Hexose-6-phosphate dehydrogenase/glucose 1-dehydrogenase (H6PD) in Sus scrofa

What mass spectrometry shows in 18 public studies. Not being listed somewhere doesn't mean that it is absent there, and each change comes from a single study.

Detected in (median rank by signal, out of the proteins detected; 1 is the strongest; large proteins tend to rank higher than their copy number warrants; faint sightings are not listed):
• blood plasma: no. 240 of 1000 (1 study)
• liver: no. 660 of 3700 (2 studies, 520 to 800)
• duodenum: no. 1000 of 3500 (1 study)
• ileum: no. 1100 of 3300 (1 study)
• pancreatic ductal organoids: no. 1700 of 8300 (1 study)
• anterior pituitary cells: no. 1700 of 6400 (1 study)
• lung: no. 1900 of 6100 (1 study)
• pancreas: no. 2200 of 6500 (2 studies)
• endometrium: no. 2000 of 5100 (1 study)
• distal colon: no. 1700 of 3200 (1 study)
• pituitary gland: no. 2500 of 6400 (1 study)
• lung: no. 2300 of 4600 (1 study)
• longissimus dorsi muscle: no. 2500 of 5100 (1 study)
• lung lower lobe: no. 2100 of 3200 (1 study)
• skeletal muscle: no. 2000 of 3000 (1 study)
• lung upper lobe: no. 2000 of 2900 (1 study)
• jejunum: no. 2200 of 3500 (1 study)
• heart left ventricle: no. 2400 of 3500 (1 study)
• cecum: no. 2500 of 3500 (1 study)

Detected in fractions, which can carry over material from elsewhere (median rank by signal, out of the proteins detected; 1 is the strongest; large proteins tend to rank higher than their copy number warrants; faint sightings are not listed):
• blood plasma, depleted of abundant proteins: no. 250 of 1100 (1 study)

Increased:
• jejunum of 7-day-old piglets | PEDV infection vs uninfected control | 1.7x (n=7)

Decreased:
• longissimus dorsi muscle of small-body Lijiang pigs | 6 months vs 0 months old, small-body Lijiang pigs | 1.5x (n=3)